**STXBP6 (Syntaxin binding protein 6) in Chlorocebus sabaeus [A0A0D9RTF8]**

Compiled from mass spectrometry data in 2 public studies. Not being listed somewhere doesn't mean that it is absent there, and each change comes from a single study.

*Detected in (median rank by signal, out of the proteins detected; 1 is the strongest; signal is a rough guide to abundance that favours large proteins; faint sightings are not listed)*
Vero E6 cells (Chlorocebus sabaeus with Severe acute respiratory syndrome coronavirus 2) | rank 3400 of 6100 (1 study)
COS-7 cells | rank 4000 of 7900 (1 study)
Vero E6 cells | rank 3700 of 6100 (1 study)